# Trmt10c – tRNA methyltransferase 10 homolog C, Mus musculus [Q3UFY8]

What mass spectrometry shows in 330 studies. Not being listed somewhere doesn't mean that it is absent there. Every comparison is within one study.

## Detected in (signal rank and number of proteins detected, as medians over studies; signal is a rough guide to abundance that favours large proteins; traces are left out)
NSC-34 cells | no. 850 of 6300 (1 study)
lymph node T cells | no. 1200 of 7000 (1 study)
N9 microglia | no. 1200 of 6300 (1 study)
cardiomyocytes | no. 1200 of 5800 (2 studies, 850 to 1500)
KP-1 cells | no. 960 of 3600 (1 study)
ML-1 cells | no. 1400 of 7000 (1 study)
colon epithelium (Mus musculus with Citrobacter rodentium) | no. 1700 of 6300 (1 study)
pancreatic cancer organoids | no. 1600 of 5100 (1 study)
B16-F10 cells | no. 1900 of 7400 (1 study)
hepatoma cells | no. 2100 of 8600 (1 study)
mini-oocytes | no. 1800 of 6000 (1 study)
LLC cells | no. 1700 of 5500 (1 study)
KPK cells | no. 1400 of 3700 (1 study)
Neuro-2a cells | no. 2000 of 6900 (3 studies, 1700 to 2100)
hepatocytes | no. 1900 of 6600 (3 studies, 1000 to 1900)
brown adipose tissue | no. 1800 of 5300 (6 studies, 1100 to 3000)
BV-2 cells | no. 2100 of 6200 (3 studies, 2000 to 2300)
adipose tissue | no. 2200 of 6500 (1 study)
gastric epithelial cells | no. 1800 of 4400 (1 study)
osteoclasts | no. 1600 of 3400 (1 study)
intestinal organoids | no. 2100 of 5300 (2 studies, 2000 to 2100)
pancreatic cancer cells | no. 2400 of 7100 (1 study)
CD8+ T cells | no. 2400 of 6800 (9 studies, middle half 2400 to 2900)
lung fibroblasts | no. 2500 of 7100 (1 study)
kidney tubules | no. 2300 of 6100 (2 studies, 1900 to 2700)
IMG microglial cells | no. 2600 of 7700 (2 studies, 2300 to 2900)
Hoxb8-derived macrophages | no. 2200 of 5100 (2 studies)
B cells | no. 2400 of 6000 (3 studies, 1800 to 2900)
glomerulus | no. 2400 of 6200 (2 studies, 2200 to 2600)
intestinal epithelial cells | no. 2600 of 7300 (1 study)
cortical astrocytes | no. 2500 of 6500 (1 study)
left ventricle | no. 2200 of 4900 (4 studies, 1900 to 2300)
right ventricle | no. 2200 of 4900 (3 studies, 1900 to 2400)
Hepa 1-6 cells | no. 2800 of 7800 (1 study)
diaphragm | no. 2500 of 6100 (1 study)
NIH-3T3 cells | no. 2400 of 5700 (5 studies, 2100 to 3800)
hematopoietic progenitor cells | no. 2600 of 6600 (1 study)
pluripotent stem cells | no. 2700 of 7000 (1 study)
spleen B cells | no. 2500 of 5900 (2 studies, 2400 to 2600)
fibroblasts | no. 2600 of 6400 (2 studies, 2600 to 2700)
γδT17 cells | no. 2600 of 6100 (1 study)
podocytes | no. 2800 of 7400 (1 study)
spermatogonia | no. 2600 of 5900 (2 studies, 1700 to 3400)
blood progenitor cells | no. 3000 of 8300 (1 study)
activated B cells | no. 2900 of 7800 (2 studies, 2700 to 3200)
soleus muscle | no. 2300 of 4800 (3 studies, 1500 to 2900)
left atrium | no. 2500 of 5300 (2 studies, 2100 to 2800)
embryonic fibroblasts | no. 2700 of 6500 (15 studies, middle half 2500 to 3500)
embryonic stem cells | no. 2400 of 5000 (23 studies, middle half 2000 to 2800)
reprogrammed hepatocytes | no. 2200 of 3800 (1 study)
macrophages | no. 2600 of 5500 (2 studies, 1900 to 3300)
T cells | no. 2900 of 6800 (2 studies, 1800 to 3900)
skeletal muscle | no. 2200 of 3800 (3 studies, 2100 to 4100)
colon epithelial cells | no. 2700 of 5800 (4 studies, 2300 to 3100)
LM3 cells | no. 2700 of 5800 (1 study)
naive CD8+ T cells | no. 2400 of 4700 (2 studies, 1800 to 3000)
immortalized bone marrow-derived macrophages | no. 2800 of 6300 (1 study)
right atrium | no. 2600 of 5500 (2 studies, 2100 to 3100)
heart left ventricle | no. 2400 of 4700 (2 studies, 2100 to 2800)
heart infarct border zone | no. 1900 of 2900 (1 study)
CD4+ T cells | no. 3000 of 7100 (5 studies, 1400 to 3400)
subcutaneous adipose tissue | no. 3400 of 8700 (1 study)
Th2 cells | no. 3100 of 7200 (2 studies, 1700 to 4400)
Pfa1 cells | no. 2300 of 4100 (1 study)
gastruloids | no. 2600 of 5000 (1 study)
quadriceps muscle | no. 2400 of 4200 (2 studies, 2000 to 2700)
MEF cells | no. 2600 of 5100 (1 study)
spinal cord neural stem cells | no. 2700 of 5400 (1 study)
heart | no. 2500 of 4700 (14 studies, middle half 2200 to 2800)
large intestine | no. 3200 of 7300 (1 study)
gonadal white adipocytes | no. 3300 of 7600 (1 study)
liver-recruited macrophages | no. 2600 of 4600 (1 study)
primary myoblasts | no. 2700 of 5000 (2 studies, 1700 to 3800)
muscle stem cells | no. 3200 of 6900 (1 study)
cancer-associated fibroblasts | no. 2900 of 5500 (1 study)
GT1-7 cells | no. 2500 of 4200 (1 study)
testis | no. 3700 of 8900 (2 studies, 3000 to 4300)
small cell lung cancer cells | no. 2900 of 5700 (1 study)
retinal progenitor cells | no. 2700 of 4700 (1 study)
CLU177 cells | no. 2500 of 4100 (1 study)
dorsal root ganglion | no. 3500 of 7900 (3 studies, 2600 to 6000)
visceral adipose tissue | no. 3700 of 8700 (1 study)
Y1 cells | no. 2300 of 3400 (1 study)
preCFU-E bone marrow progenitors | no. 2600 of 4400 (1 study)
liver | no. 3000 of 5700 (46 studies, middle half 2400 to 3400)
kidney | no. 3200 of 6300 (14 studies, middle half 2600 to 3400)
anterior presomitic mesoderm | no. 3500 of 7500 (1 study)
CGR8 cells | no. 3100 of 6000 (1 study)
pancreatic islets | no. 3700 of 8400 (3 studies, 3600 to 4500)
colon | no. 3800 of 8800 (3 studies, 3300 to 4200)
Ba/F3 cells | no. 3000 of 5300 (2 studies, 2900 to 3100)
BMA3.1A7 cells | no. 3000 of 5500 (1 study)
natural killer cells | no. 2800 of 4600 (2 studies, 2400 to 3200)
marginal zone B cells | no. 2900 of 4900 (1 study)
splenic marginal zone B cells | no. 2900 of 4900 (1 study)
muscle | no. 2400 of 3500 (1 study)
cortical neurons | no. 3300 of 6500 (4 studies, 2100 to 3500)
cytotoxic T cells | no. 3400 of 6600 (5 studies, 3000 to 3500)
thymus | no. 3700 of 7800 (3 studies, 2400 to 3900)
NCU10K cells | no. 2500 of 3600 (1 study)
gonadal adipose tissue | no. 3300 of 6400 (1 study)
AML cells | no. 3100 of 5600 (1 study)
E0771 cells | no. 3300 of 6000 (1 study)
tenocytes | no. 3300 of 6200 (1 study)
primary neurons | no. 4100 of 9200 (1 study)
spinal cord stem cell cultures | no. 3000 of 4900 (1 study)
kidney medullary cells | no. 2800 of 4200 (1 study)
preMegE bone marrow progenitors | no. 2800 of 4200 (1 study)
activated CD4+ T cells | no. 3000 of 4800 (1 study)
striatum | no. 3800 of 7700 (2 studies, 3100 to 4600)
somites | no. 3800 of 7500 (1 study)
splenic red pulp macrophages | no. 3500 of 6400 (1 study)
immortalized macrophages | no. 3100 of 4900 (1 study)
RAW264.7 cells | no. 3400 of 5700 (2 studies, 3200 to 3500)
embryo | no. 3400 of 5700 (1 study)
small intestine epithelium | no. 3100 of 4900 (1 study)
posterior presomitic mesoderm | no. 3900 of 7400 (1 study)
C2C12 cells | no. 3500 of 6100 (2 studies, 3400 to 3600)
epididymal white adipose tissue | no. 3100 of 4800 (1 study)
activated splenocytes | no. 3200 of 5000 (1 study)
peritoneal exudate cells | no. 3200 of 4700 (1 study)
spleen | no. 4100 of 8100 (7 studies, 3700 to 5300)
embryo head | no. 3900 of 7400 (1 study)
B16 cells | no. 3500 of 5600 (1 study)
bone marrow-derived macrophages | no. 3700 of 6200 (7 studies, 2100 to 4200)
MH22a cells | no. 3700 of 6300 (1 study)
naive CD4+ T cells | no. 3200 of 4500 (1 study)
microglia | no. 3600 of 6000 (3 studies, 1300 to 6700)
preosteoclasts | no. 3500 of 5600 (1 study)
cardiac outflow tract | no. 3700 of 6200 (1 study)
J774A.1 cells | no. 3700 of 5900 (1 study)
late 2-cell embryo | no. 3400 of 5200 (2 studies, 3400 to 3500)
head | no. 3600 of 5800 (1 study)
brain | no. 4200 of 7400 (11 studies, middle half 3700 to 4600)
mIMCD3 cells | no. 3600 of 5400 (1 study)
forebrain | no. 4200 of 7600 (1 study)
intestine | no. 4400 of 8000 (1 study)
bEnd.3 cells | no. 3700 of 5600 (1 study)
lung adenocarcinoma cells | no. 3600 of 5500 (1 study)
brain endothelial cells | no. 3900 of 6400 (2 studies, 3500 to 4400)
hypothalamus | no. 4000 of 6700 (2 studies)
hippocampus | no. 4500 of 8000 (2 studies, 4100 to 4800)
cultured microglia | no. 4200 of 7000 (1 study)
pancreas | no. 4500 of 7900 (1 study)
MutuDC cells | no. 4200 of 6400 (1 study)
stomach | no. 4500 of 7700 (3 studies, 2900 to 4800)
subcutaneous white adipose tissue | no. 4400 of 7100 (2 studies, 3600 to 5200)
glomeruli | no. 5200 of 9700 (1 study)
kidney glomerulus | no. 4900 of 8800 (1 study)
cerebellum | no. 4300 of 6600 (3 studies, 3900 to 4900)
peritoneal macrophages | no. 4400 of 6800 (1 study)
cerebral cortex | no. 4400 of 6600 (3 studies, 3600 to 4400)
lung | no. 4800 of 7900 (5 studies, 4500 to 6300)
spermatocytes | no. 4500 of 7000 (1 study)
prefrontal cortex | no. 4300 of 6300 (2 studies)
hippocampal neurons | no. 4700 of 7300 (2 studies, 4600 to 4800)
MIN6 cells | no. 5000 of 8300 (1 study)
liver sinusoidal endothelial cells | no. 4500 of 6500 (1 study)
round spermatids | no. 4800 of 7000 (1 study)
ovary | no. 5100 of 7900 (1 study)
thalamus | no. 5500 of 8800 (1 study)
thoracic aorta | no. 5400 of 7900 (1 study)
spinal cord macrophages | no. 5500 of 8400 (1 study)

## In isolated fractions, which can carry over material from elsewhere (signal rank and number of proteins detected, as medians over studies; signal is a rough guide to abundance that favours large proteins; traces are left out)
mesothelial cells, membranes | no. 540 of 6000 (1 study)
brown adipose tissue, mitochondria | no. 700 of 4300 (1 study)
heart, mitochondria | no. 570 of 2400 (2 studies, 480 to 650)
small intestinal epithelial cells, membranes | no. 1100 of 6400 (1 study)
brown adipocytes, mitochondria | no. 830 of 3200 (1 study)
heart left ventricle, soluble fraction | no. 1600 of 5500 (1 study)
bone marrow, membranes | no. 2300 of 8500 (1 study)

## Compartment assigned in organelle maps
mitochondrion | cortical neurons, primary neurons, E14TG2a cells
plasma membrane (UniProt gives mitochondrion) | liver

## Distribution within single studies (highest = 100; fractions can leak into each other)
left ventricle 100, right ventricle 94, left atrium 55, right atrium 44
kidney 100, thymus 27, spleen 21
BV-2 cells 100, cultured microglia 16, microglia 4
kidney 100, liver 80, brain 46
stomach 100, heart 100, kidney 87, brain 84, down to small intestine 47
fractions of 4T1 cells: blebbisomes 100, motile vesicles 80, 2800 g pellet 8, large extracellular vesicles 5, down to small extracellular vesicles 2

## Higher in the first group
primary CD4+ T cells from mice transduced with an empty vector; CD3/CD28 activation for 24 h vs non-stimulated, empty vector: 1.6-fold (n=4)
primary CD4+ T cells from mice transduced with an empty vector; CD3/CD28 activation for 48 h vs non-stimulated, empty vector: 1.6-fold (n=4)
cultured mouse cells with mutant ZNG1 vs cultured mouse cells with wild-type ZNG1; ZNG1 mutant vs wild type, both with Beng50: 1.6-fold (n=4)
mouse embryonic fibroblasts and early iPSC colonies during reprogramming with Yamanaka factors; CYLD-deficient vs wild-type, day 3 of reprogramming: 1.7-fold (n=3)
mouse embryonic fibroblasts and early iPSC colonies during reprogramming with Yamanaka factors; CYLD-deficient vs wild-type, day 4 of reprogramming: 1.8-fold (n=3)
immortalized mouse embryonic fibroblasts; Clpp knockout vs control, both with non-targeting siRNA: quantified only in CLPP KO (n=3)
immortalized mouse embryonic fibroblasts; Lonp1 siRNA knockdown (48 h) vs non-targeting siRNA: quantified only in LONP1 KD (n=3)
immortalized mouse embryonic fibroblasts; Clpp knockout plus Lonp1 knockdown vs control: quantified only in CLPP KO + LONP1 KD (n=3)
hearts of 26-day-old Bud23 fl/fl mice; Bud23 knockout (Mck-Cre) vs Cre-negative littermate control: quantified only in Bud23 knockout (n=3)
ultrapure mitochondria isolated from hearts of 17-week-old mice; Ssbp1 knockout vs control: 1.4-fold (n=5)
Percoll-purified mitochondria from hearts of mice; Mterf4 knockout vs control: 2-fold (n=4)
Percoll-purified mitochondria from hearts of mice; Lrpprc knockout vs control: 2-fold (n=3)
kidney of C57BL/6J mice; 4 weeks vs 1 week of age: 1.8-fold (n=10)
mitochondria isolated from liver of adult C3H/HeJ mice; DEN-induced tumor vs saline-treated liver: 1.6-fold (n=8)
liver of mice; liver-specific Lonp1 knockout vs wild type: 2.3-fold (n=3)
subcutaneous white adipose tissue of male C57BL/6J mice; cold (5 °C) vs thermoneutral (30 °C), 3 weeks: 2.5-fold (n=5)

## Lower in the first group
in vitro activated cytotoxic T lymphocytes from mouse, maintained in IL-2; Usp30 knockout vs wild type, IL-2 maintained: 3.3-fold (n=4)
in vitro activated cytotoxic T lymphocytes from mouse, maintained in IL-2; Usp30 knockout vs wild type, both restimulated with anti-CD3 for 4.5 h: 5.2-fold (n=4)
in vitro activated cytotoxic T lymphocytes from mouse, maintained in IL-2; Usp30 knockout vs wild type, both restimulated with anti-CD3 for 4.5 h plus cycloheximide: 7.7-fold (n=4)
mouse embryonic stem cell-derived gastruloids; 96 h vs 0 h: 1.6-fold (n=3)
immortalized bone-marrow-derived macrophages from mice; transfected Kdo2-lipid A (1 ng/mL, 24 h) vs untreated: 5.8-fold (n=3)
livers of adult female mice after 24 h fasting; hepatocyte Tsc1 knockout with RagA GTP vs wild type: 1.3-fold (n=4)
cultured primary mouse mast cells; IgE, IL-4 and IL-33 vs untreated: 1.6-fold (n=4)
oocytes isolated from mouse ovaries; postnatal day 5 vs day 2: 1.6-fold (n=6)

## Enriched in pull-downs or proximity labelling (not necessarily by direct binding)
lysates of differentiated mouse CAD cells; NET RNA probe pull-down vs FLUC RNA probe pull-down: 2.1-fold (n=4)
streptavidin pull-downs with biotinylated RNA oligonucleotides from lysate of mouse NSC-34 cells; Biotin-pd7SK pull-down vs scrambled Biotin-scr control: 3.4-fold (n=3)

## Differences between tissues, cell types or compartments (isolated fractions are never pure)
extracellular vesicles from mouse 4T1 breast cancer cells; MoVes vs small EVs: 38-fold higher (n=3)
extracellular vesicles from mouse 4T1 breast cancer cells; MoVes vs large EVs: 14-fold higher (n=3)
Mus musculus; kidney vs brain: 2.2-fold higher (n=2)
Mus musculus nuclear extract; kidney vs liver, ZT7: 1.7-fold higher (n=3)
heart tissue of mice; left atrium vs left ventricle: 1.8-fold lower (n=3)
Mus musculus; liver vs brain: 1.7-fold higher (n=2)
Mus musculus nuclear extract; lung vs liver, ZT10: 2.5-fold lower (n=3)
heart tissue of mice; right atrium vs right ventricle: 2.1-fold lower (n=3)

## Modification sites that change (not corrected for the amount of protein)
S69 phosphorylation (Q3UFY8): quiescent primary lung fibroblasts from mice, grown to confluence in culture; 32 °C vs 37 °C, both in 350 mOsm/l medium: 1.4-fold lower (n=2)
S79 phosphorylation (Q3UFY8): mouse Ba/F3 pro-B cells expressing JAK2; JAK2 V617F vs wild-type JAK2, both untreated: 3.6-fold higher (n=4)
S79 phosphorylation (Q3UFY8): quiescent primary lung fibroblasts from mice, grown to confluence in culture; 450 mOsm/l medium vs 350 mOsm/l control, both at 37 °C: 1.6-fold lower (n=2)
S79 phosphorylation (Q3UFY8): mouse NMuMG mammary epithelial cells stably expressing the indicated construct; Fgfr2 lacking exon 18 fused to Bicc1 vs full-length Fgfr2 fused to Bicc1: 1.5-fold lower (n=3)
S85 phosphorylation (Q3UFY8): mouse NIH3T3 cell clones stably expressing human Erk1; day 3 vs day 1 after plating, Erk1 R84H: 2.4-fold higher (n=3)
S85 phosphorylation (Q3UFY8): mouse NIH3T3 cell clones stably expressing human Erk1; BVD-523 vs no inhibitor, Erk1 R84S, day 3: 2.9-fold higher (n=3)